Caenorhabditis elegans Phage protein (CELE_K02B7.3)

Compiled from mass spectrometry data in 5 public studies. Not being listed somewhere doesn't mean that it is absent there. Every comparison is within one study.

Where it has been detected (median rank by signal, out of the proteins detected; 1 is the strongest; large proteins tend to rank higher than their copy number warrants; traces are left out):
whole body: #2000 of 4900 (2 studies, 1500 to 2500)
young adult: #2200 of 5400 (1 study)

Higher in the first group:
day 5 vs day 1 of adulthood, wild type [whole adult C. elegans worms]: 2-fold (n=4)
day 15 vs day 1 of adulthood, wild type [whole adult C. elegans worms]: 3-fold (n=4)
adult day 12 vs adult day 2, both control RNAi [whole adult Caenorhabditis elegans worms fed E. coli HT115]: 2.4-fold (n=5)

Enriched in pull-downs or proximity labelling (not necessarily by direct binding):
GCN-1 pull-down vs N2 control [GFP-Trap pull-downs from Caenorhabditis elegans]: quantified only in GCN-1 IP (n=3)